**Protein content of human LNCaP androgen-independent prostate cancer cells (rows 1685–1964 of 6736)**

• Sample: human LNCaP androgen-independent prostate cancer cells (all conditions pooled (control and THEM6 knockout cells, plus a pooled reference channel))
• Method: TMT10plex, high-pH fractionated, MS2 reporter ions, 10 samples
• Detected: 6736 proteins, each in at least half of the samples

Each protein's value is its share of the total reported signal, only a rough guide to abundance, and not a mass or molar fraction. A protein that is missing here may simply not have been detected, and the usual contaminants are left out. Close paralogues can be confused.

SURF6 (Surfeit locus protein 6): 82 ppm; EEF1E1 (Eukaryotic translation elongation factor 1 epsilon-1): 82 ppm; GTF2A2 (Transcription initiation factor IIA subunit 2): 82 ppm; PHKB (Phosphorylase b kinase regulatory subunit beta): 82 ppm; ERAL1 (GTPase Era, mitochondrial): 82 ppm; ECI1 (Enoyl-CoA delta isomerase 1, mitochondrial): 82 ppm; SCYL1 (N-terminal kinase-like protein): 82 ppm; NRAS (GTPase NRas): 82 ppm; PPT1 (Palmitoyl-protein thioesterase 1): 82 ppm; STT3B (Dolichyl-diphosphooligosaccharide--protein glycosyltransferase subunit STT3B): 81 ppm; ACTR2 (Actin-related protein 2): 81 ppm; PLOD1 (Procollagen-lysine,2-oxoglutarate 5-dioxygenase 1): 81 ppm; RRAS (Ras-related protein R-Ras): 81 ppm; PURA (Transcriptional activator protein Pur-alpha): 81 ppm; CDC42 (Cell division control protein 42 homolog): 81 ppm; NKRF (NF-kappa-B-repressing factor): 81 ppm; FUS (RNA-binding protein FUS): 81 ppm; NDUFA7 (NADH dehydrogenase [ubiquinone] 1 alpha subcomplex subunit 7): 81 ppm; IPO4 (Importin-4): 81 ppm; RTN1 (Reticulon-1): 81 ppm; RTCB (RNA-splicing ligase RtcB homolog): 81 ppm; ARFIP1 (Arfaptin-1): 81 ppm.
HSD17B11 (Estradiol 17-beta-dehydrogenase 11): 81 ppm; RDH11 (Retinol dehydrogenase 11): 81 ppm; IGFBP2 (Insulin-like growth factor-binding protein 2): 81 ppm; PTCD3 (Small ribosomal subunit protein mS39): 81 ppm; DDX41 (Probable ATP-dependent RNA helicase DDX41): 81 ppm; LRSAM1 (E3 ubiquitin-protein ligase LRSAM1): 81 ppm; NOC3L (Nucleolar complex protein 3 homolog): 80 ppm; TIA1 (Cytotoxic granule associated RNA binding protein TIA1): 80 ppm; RCOR1 (REST corepressor 1): 80 ppm; APOOL (MICOS complex subunit MIC27): 80 ppm; TFIP11 (Tuftelin-interacting protein 11): 80 ppm; ACAP2 (Arf-GAP with coiled-coil, ANK repeat and PH domain-containing protein 2): 80 ppm; SLC9A1 (Sodium/hydrogen exchanger 1): 80 ppm; SUN1 (SUN domain-containing protein 1): 80 ppm; ARHGAP29 (Rho GTPase-activating protein 29): 80 ppm; ATXN2 (Ataxin-2): 80 ppm; EIF3J (Eukaryotic translation initiation factor 3 subunit J): 80 ppm; NDUFA8 (NADH dehydrogenase [ubiquinone] 1 alpha subcomplex subunit 8): 80 ppm; PTRH2 (Peptidyl-tRNA hydrolase 2, mitochondrial): 80 ppm; ROCK2 (Rho-associated protein kinase 2): 80 ppm; CHAMP1 (Chromosome alignment-maintaining phosphoprotein 1): 80 ppm; YME1L1 (ATP-dependent zinc metalloprotease YME1L1): 79 ppm.
TJP2 (Tight junction protein 2): 79 ppm; DDI2 (Protein DDI1 homolog 2): 79 ppm; LSS (Lanosterol synthase): 79 ppm; ICMT (Protein-S-isoprenylcysteine O-methyltransferase): 79 ppm; C1QBP (Complement component 1 Q subcomponent-binding protein, mitochondrial): 79 ppm; CEP131 (Centrosomal protein of 131 kDa): 79 ppm; NOC2L (Nucleolar complex protein 2 homolog): 79 ppm; IFT27 (Intraflagellar transport protein 27 homolog): 79 ppm; TSFM (Elongation factor Ts, mitochondrial): 79 ppm; MLH1 (DNA mismatch repair protein Mlh1): 79 ppm; LARP7 (La-related protein 7): 79 ppm; NOP53 (Ribosome biogenesis protein NOP53): 79 ppm; GNB1 (Guanine nucleotide-binding protein G(I)/G(S)/G(T) subunit beta-1): 79 ppm; CHD3 (Chromodomain-helicase-DNA-binding protein 3): 79 ppm; RMC1 (Regulator of MON1-CCZ1 complex): 79 ppm; SCAF8 (SR-related and CTD-associated factor 8): 79 ppm; PIGS (GPI-anchor transamidase component PIGS): 79 ppm; LDHD (Probable D-lactate dehydrogenase, mitochondrial): 79 ppm; STEAP2 (Metalloreductase STEAP2): 79 ppm; CTPS2 (CTP synthase 2): 79 ppm; DBT (Lipoamide acyltransferase component of branched-chain alpha-keto acid dehydrogenase complex, mitochondrial): 79 ppm; RPS15 (Small ribosomal subunit protein uS19): 79 ppm.
NDUFS7 (NADH dehydrogenase [ubiquinone] iron-sulfur protein 7, mitochondrial): 78 ppm; FAM3C (Protein FAM3C): 78 ppm; LAMC1 (Laminin subunit gamma-1): 78 ppm; ATP5F1E (ATP synthase F(1) complex subunit epsilon, mitochondrial): 78 ppm; CRYL1 (Lambda-crystallin homolog): 78 ppm; PPP5C (Serine/threonine-protein phosphatase 5): 78 ppm; TTC1 (Tetratricopeptide repeat protein 1): 78 ppm; CAB39L (Calcium-binding protein 39-like): 78 ppm; MRPL23 (Large ribosomal subunit protein uL23m): 78 ppm; ACOT1 (Acyl-coenzyme A thioesterase 1): 78 ppm; PYM1 (Partner of Y14 and mago): 78 ppm; NSRP1 (Nuclear speckle splicing regulatory protein 1): 78 ppm; SCO2 (Protein SCO2 homolog, mitochondrial): 78 ppm; BLVRA (Biliverdin reductase A): 78 ppm; ITGA6 (Integrin alpha-6): 78 ppm; RAB4A (Ras-related protein Rab-4A): 78 ppm; RCN2 (Reticulocalbin-2): 78 ppm; MRPL44 (Large ribosomal subunit protein mL44): 78 ppm; PNP (Purine nucleoside phosphorylase): 78 ppm; TBK1 (Serine/threonine-protein kinase TBK1): 78 ppm; PAFAH1B2 (Platelet-activating factor acetylhydrolase IB subunit alpha2): 78 ppm; EIF3M (Eukaryotic translation initiation factor 3 subunit M): 78 ppm.
HMGCS2 (Hydroxymethylglutaryl-CoA synthase, mitochondrial): 77 ppm; ANXA1 (Annexin A1): 77 ppm; PANK4 (4'-phosphopantetheine phosphatase): 77 ppm; NIT2 (Omega-amidase NIT2): 77 ppm; EXOC5 (Exocyst complex component 5): 77 ppm; SPAST (Spastin): 77 ppm; EIF2AK2 (Interferon-induced, double-stranded RNA-activated protein kinase): 77 ppm; USP47 (Ubiquitin carboxyl-terminal hydrolase 47): 77 ppm; PC (Pyruvate carboxylase, mitochondrial): 77 ppm; PRPF4 (U4/U6 small nuclear ribonucleoprotein Prp4): 77 ppm; WDR46 (WD repeat-containing protein 46): 77 ppm; ANKFY1 (Rabankyrin-5): 77 ppm; ERO1A (ERO1-like protein alpha): 77 ppm; LYPLA1 (Acyl-protein thioesterase 1): 77 ppm; ICA1 (Islet cell autoantigen 1): 77 ppm; NAA50 (N-alpha-acetyltransferase 50): 77 ppm; GOLM1 (Golgi membrane protein 1): 77 ppm; SYMPK (Symplekin): 77 ppm; VPS50 (Syndetin): 77 ppm; MRPS35 (Small ribosomal subunit protein mS35): 77 ppm; LRRC59 (Leucine-rich repeat-containing protein 59): 76 ppm; HDAC2 (Histone deacetylase 2): 76 ppm.
ARID2 (AT-rich interactive domain-containing protein 2): 76 ppm; BCAT2 (Branched-chain-amino-acid aminotransferase, mitochondrial): 76 ppm; TXNDC5 (Thioredoxin domain-containing protein 5): 76 ppm; MRPS2 (Small ribosomal subunit protein uS2m): 76 ppm; SRPK1 (SRSF protein kinase 1): 76 ppm; HEATR5B (HEAT repeat-containing protein 5B): 76 ppm; CCDC93 (Coiled-coil domain-containing protein 93): 76 ppm; INTS1 (Integrator complex subunit 1): 76 ppm; RNASEH2B (Ribonuclease H2 subunit B): 76 ppm; RFC3 (Replication factor C subunit 3): 76 ppm; RAB8A (Ras-related protein Rab-8A): 76 ppm; CCDC12 (Coiled-coil domain-containing protein 12): 76 ppm; RTCA (RNA 3'-terminal phosphate cyclase): 76 ppm; GSTZ1 (Maleylacetoacetate isomerase): 76 ppm; TOMM20 (Mitochondrial import receptor subunit TOM20 homolog): 76 ppm; RSBN1L (Lysine-specific demethylase RSBN1L): 76 ppm; FN3KRP (Ketosamine-3-kinase): 76 ppm; MVK (Mevalonate kinase): 76 ppm; KIAA1217 (Sickle tail protein homolog): 76 ppm; FOXK1 (Forkhead box protein K1): 76 ppm; PTPN1 (Tyrosine-protein phosphatase non-receptor type 1): 76 ppm; SHC1 (SHC-transforming protein 1): 75 ppm.
PBDC1 (Protein PBDC1): 75 ppm; EIF3F (Eukaryotic translation initiation factor 3 subunit F): 75 ppm; DRG2 (Developmentally-regulated GTP-binding protein 2): 75 ppm; SMARCD2 (SWI/SNF-related matrix-associated actin-dependent regulator of chromatin subfamily D member 2): 75 ppm; SPAG9 (C-Jun-amino-terminal kinase-interacting protein 4): 75 ppm; SRM (Spermidine synthase): 75 ppm; UCHL5 (Ubiquitin carboxyl-terminal hydrolase isozyme L5): 75 ppm; APPL1 (DCC-interacting protein 13-alpha): 75 ppm; FANCI (Fanconi anemia group I protein): 75 ppm; TMED9 (Transmembrane emp24 domain-containing protein 9): 75 ppm; PRRC1 (Protein PRRC1): 75 ppm; ABHD14B (Putative protein-lysine deacylase ABHD14B): 75 ppm; NUTF2 (Nuclear transport factor 2): 75 ppm; GDF15 (Growth/differentiation factor 15): 75 ppm; WDR12 (Ribosome biogenesis protein WDR12): 75 ppm; NOL7 (U3 small nucleolar RNA-associated protein NOL7): 75 ppm; GNL3 (Guanine nucleotide-binding protein-like 3): 75 ppm; UTP18 (U3 small nucleolar RNA-associated protein 18 homolog): 75 ppm; EHMT2 (Histone-lysine N-methyltransferase EHMT2): 75 ppm; AGPS (Alkyldihydroxyacetonephosphate synthase, peroxisomal): 74 ppm; YTHDC1 (YTH domain-containing protein 1): 74 ppm; ATG7 (Ubiquitin-like modifier-activating enzyme ATG7): 74 ppm.
MYG1 (MYG1 exonuclease): 74 ppm; TXLNG (Gamma-taxilin): 74 ppm; EWSR1 (RNA-binding protein EWS): 74 ppm; GPKOW (G-patch domain and KOW motifs-containing protein): 74 ppm; OGT (UDP-N-acetylglucosamine--peptide N-acetylglucosaminyltransferase 110 kDa subunit): 74 ppm; HMGCS1 (Hydroxymethylglutaryl-CoA synthase, cytoplasmic): 74 ppm; PTP4A2 (Protein tyrosine phosphatase type IVA 2): 74 ppm; DDB2 (DNA damage-binding protein 2): 74 ppm; MAP2K3 (Dual specificity mitogen-activated protein kinase kinase 3): 74 ppm; PALS2 (Protein PALS2): 74 ppm; DMXL1 (DmX-like protein 1): 74 ppm; HOOK2 (Protein Hook homolog 2): 74 ppm; GTF2F2 (General transcription factor IIF subunit 2): 74 ppm; SVIP (Small VCP/p97-interacting protein): 74 ppm; LMAN2 (Vesicular integral-membrane protein VIP36): 74 ppm; CIAPIN1 (Anamorsin): 74 ppm; WASHC5 (WASH complex subunit 5): 74 ppm; IDH3A (Isocitrate dehydrogenase [NAD] subunit alpha, mitochondrial): 73 ppm; SEC13 (Protein SEC13 homolog): 73 ppm; ABCF3 (ATP-binding cassette sub-family F member 3): 73 ppm; PKN2 (Serine/threonine-protein kinase N2): 73 ppm; UBL4A (Ubiquitin-like protein 4A): 73 ppm.
HMGN1 (Non-histone chromosomal protein HMG-14): 73 ppm; NLE1 (Notchless protein homolog 1): 73 ppm; POLDIP3 (Polymerase delta-interacting protein 3): 73 ppm; ARL3 (ADP-ribosylation factor-like protein 3): 73 ppm; GATC (Glutamyl-tRNA(Gln) amidotransferase subunit C, mitochondrial): 73 ppm; MAP2K6 (Dual specificity mitogen-activated protein kinase kinase 6): 73 ppm; PRP4K (Serine/threonine-protein kinase PRP4 homolog): 73 ppm; STEAP3 (Metalloreductase STEAP3): 73 ppm; PRKAG1 (5'-AMP-activated protein kinase subunit gamma-1): 73 ppm; PLS1 (Plastin-1): 73 ppm; LTV1 (Protein LTV1 homolog): 73 ppm; JPT2 (Jupiter microtubule associated homolog 2): 73 ppm; LSR (Lipolysis-stimulated lipoprotein receptor): 73 ppm; SIN3A (Paired amphipathic helix protein Sin3a): 73 ppm; DFFA (DNA fragmentation factor subunit alpha): 73 ppm; HAX1 (HCLS1-associated protein X-1): 72 ppm; HS1BP3 (HCLS1-binding protein 3): 72 ppm; AAMP (Angio-associated migratory cell protein): 72 ppm; THOC3 (THO complex subunit 3): 72 ppm; SETD3 (Actin-histidine N-methyltransferase): 72 ppm; SNRNP40 (U5 small nuclear ribonucleoprotein 40 kDa protein): 72 ppm; NFIC (Nuclear factor 1 C-type): 72 ppm.
EPB41L2 (Band 4.1-like protein 2): 72 ppm; IRF2BPL (Probable E3 ubiquitin-protein ligase IRF2BPL): 72 ppm; BPHL (Serine hydrolase BPHL): 72 ppm; AP1G2 (AP-1 complex subunit gamma-like 2): 72 ppm; TFB2M (Dimethyladenosine transferase 2, mitochondrial): 72 ppm; SMAP (Small acidic protein): 72 ppm; GBE1 (1,4-alpha-glucan-branching enzyme): 72 ppm; YTHDF3 (YTH domain-containing family protein 3): 72 ppm; RER1 (Protein RER1): 72 ppm; TMOD3 (Tropomodulin-3): 72 ppm; CLCC1 (Chloride channel CLIC-like protein 1): 72 ppm; RNF40 (E3 ubiquitin-protein ligase BRE1B): 72 ppm; PELP1 (Proline-, glutamic acid- and leucine-rich protein 1): 72 ppm; NOSIP (Nitric oxide synthase-interacting protein): 72 ppm; PUS1 (Pseudouridylate synthase 1 homolog): 71 ppm; UBQLN1 (Ubiquilin-1): 71 ppm; NUP160 (Nuclear pore complex protein Nup160): 71 ppm; AIP (AH receptor-interacting protein): 71 ppm; CARM1 (Histone-arginine methyltransferase CARM1): 71 ppm; AP1M1 (AP-1 complex subunit mu-1): 71 ppm; SPATA20 (Spermatogenesis-associated protein 20): 71 ppm; GOPC (Golgi-associated PDZ and coiled-coil motif-containing protein): 71 ppm.
GPD1L (Glycerol-3-phosphate dehydrogenase 1-like protein): 71 ppm; TM9SF1 (Transmembrane 9 superfamily member 1): 71 ppm; VARS2 (Valine--tRNA ligase, mitochondrial): 71 ppm; VRK1 (Serine/threonine-protein kinase VRK1): 71 ppm; PPFIA1 (Liprin-alpha-1): 71 ppm; CDR2L (Cerebellar degeneration-related protein 2-like): 71 ppm; PCYOX1 (Prenylcysteine oxidase 1): 71 ppm; NPC1 (NPC intracellular cholesterol transporter 1): 71 ppm; MGME1 (Mitochondrial genome maintenance exonuclease 1): 71 ppm; CYP20A1 (Cytochrome P450 20A1): 71 ppm; TMEM126A (Transmembrane protein 126A): 71 ppm; EIF4E (Eukaryotic translation initiation factor 4E): 71 ppm; GMPPB (Mannose-1-phosphate guanylyltransferase catalytic subunit beta): 71 ppm; MRPL30 (Large ribosomal subunit protein uL30m): 70 ppm; ITSN1 (Intersectin-1): 70 ppm; M6PR (Cation-dependent mannose-6-phosphate receptor): 70 ppm; AP2A2 (AP-2 complex subunit alpha-2): 70 ppm; MRPL39 (Large ribosomal subunit protein mL39): 70 ppm; SCAMP1 (Secretory carrier-associated membrane protein 1): 70 ppm; NF1 (Neurofibromin): 70 ppm; RNF214 (RING finger protein 214): 70 ppm; PARN (Poly(A)-specific ribonuclease PARN): 70 ppm.
TPX2 (Targeting protein for Xklp2): 70 ppm; SRPRA (Signal recognition particle receptor subunit alpha): 70 ppm; ADISSP (Adipose-secreted signaling protein): 70 ppm; MPP2 (MAGUK p55 subfamily member 2): 70 ppm; SKIC8 (Superkiller complex protein 8): 70 ppm; SRSF11 (Serine/arginine-rich splicing factor 11): 70 ppm; NAA25 (N-alpha-acetyltransferase 25, NatB auxiliary subunit): 70 ppm; ARRB1 (Beta-arrestin-1): 70 ppm; B2M (Beta-2-microglobulin): 70 ppm; ACYP2 (Acylphosphatase-2): 69 ppm; CCS (Copper chaperone for superoxide dismutase): 69 ppm; TIPRL (TIP41-like protein): 69 ppm; RHEB (GTP-binding protein Rheb): 69 ppm; PGRMC2 (Membrane-associated progesterone receptor component 2): 69 ppm; LAMA5 (Laminin subunit alpha-5): 69 ppm; NOP9 (Nucleolar protein 9): 69 ppm; CBX8 (Chromobox protein homolog 8): 69 ppm; EIF2B4 (Translation initiation factor eIF2B subunit delta): 69 ppm; RABL6 (Rab-like protein 6): 69 ppm; SPTLC2 (Serine palmitoyltransferase 2): 69 ppm; RBBP6 (E3 ubiquitin-protein ligase RBBP6): 69 ppm; PGRMC1 (Membrane-associated progesterone receptor component 1): 69 ppm.
GATAD2A (Transcriptional repressor p66-alpha): 69 ppm; TIMELESS (Protein timeless homolog): 69 ppm; LRRFIP2 (Leucine-rich repeat flightless-interacting protein 2): 69 ppm; ITSN2 (Intersectin-2): 69 ppm; VTA1 (Vacuolar protein sorting-associated protein VTA1 homolog): 69 ppm; ENSA (Alpha-endosulfine): 69 ppm; KIF11 (Kinesin-like protein KIF11): 69 ppm; MBD2 (Methyl-CpG-binding domain protein 2): 69 ppm; CCDC25 (Coiled-coil domain-containing protein 25): 69 ppm; HACD2 (Very-long-chain (3R)-3-hydroxyacyl-CoA dehydratase 2): 69 ppm; BCCIP (BRCA2 and CDKN1A-interacting protein): 68 ppm; MRPL47 (Large ribosomal subunit protein uL29m): 68 ppm; SNRPD3 (Small nuclear ribonucleoprotein Sm D3): 68 ppm; PRORP (Mitochondrial ribonuclease P catalytic subunit): 68 ppm; CLASP1 (CLIP-associating protein 1): 68 ppm; RBM15B (Putative RNA-binding protein 15B): 68 ppm.